**Rattus norvegicus Pdyn – Proenkephalin-B [P06300]**

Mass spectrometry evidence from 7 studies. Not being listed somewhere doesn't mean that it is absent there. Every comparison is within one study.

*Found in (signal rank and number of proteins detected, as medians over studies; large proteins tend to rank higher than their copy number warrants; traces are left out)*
- dorsal striatum	no. 14 of 66 (1 study)
- hypothalamus	no. 17 of 77 (1 study)
- amygdala	no. 17 of 76 (1 study)
- prefrontal cortex	no. 22 of 64 (1 study)
- neurointermediate lobe of pituitary	no. 820 of 7400 (2 studies, 780 to 860)
- nucleus accumbens	no. 1800 of 4600 (3 studies, 8 to 3000)
- spinal cord	no. 2900 of 5500 (2 studies, 1700 to 4200)